# Mytilus galloprovincialis H2B (Histone H2B)

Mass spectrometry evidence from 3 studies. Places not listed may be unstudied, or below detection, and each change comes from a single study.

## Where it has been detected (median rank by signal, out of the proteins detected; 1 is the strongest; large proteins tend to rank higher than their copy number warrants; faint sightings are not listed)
• gill; #40 of 3600 (1 study)
• hemocytes; #65 of 1100 (1 study)
• oocytes; #270 of 2700 (1 study)